Endoplasmic reticulum chaperone BiP (HSPA5), Gallus gallus

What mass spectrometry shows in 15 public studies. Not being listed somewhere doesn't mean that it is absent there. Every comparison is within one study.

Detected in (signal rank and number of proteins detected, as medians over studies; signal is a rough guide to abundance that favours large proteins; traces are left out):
- embryonic fibroblasts [no. 7 of 2300 (1 study)]
- bursa of Fabricius (Gallus gallus with Reticuloendotheliosis virus) [no. 13 of 5600 (1 study)]
- DT40 cells [no. 14 of 5100 (2 studies, 10 to 19)]
- DF-1 cells (Gallus gallus with Infectious bursal disease virus) [no. 19 of 2900 (1 study)]
- DF-1 cells [no. 20 of 2800 (1 study)]
- midbrain [no. 44 of 5800 (1 study)]
- skeletal muscle [no. 29 of 1000 (1 study)]
- liver [no. 55 of 3300 (2 studies, 37 to 73)]
- brain [no. 130 of 6300 (1 study)]
- upper beak epithelium [no. 120 of 1500 (1 study)]
- breast muscle [no. 130 of 840 (2 studies, 100 to 170)]
- egg tooth [no. 200 of 1400 (1 study)]
- blood plasma [no. 190 of 660 (1 study)]

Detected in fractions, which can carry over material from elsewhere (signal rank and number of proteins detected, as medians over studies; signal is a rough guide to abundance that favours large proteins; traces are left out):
- pectoralis major muscle, sarcoplasmic reticulum [no. 27 of 1700 (1 study)]
- DT40 cells, chromatin [no. 500 of 4200 (1 study)]

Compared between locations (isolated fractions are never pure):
- migrasomes (collagen) vs cell body [Gallus gallus embryo cells]: 2.6-fold higher (n=3)
- migrasomes (trypsin) vs cell body [Gallus gallus embryo cells]: 2.8-fold higher (n=2)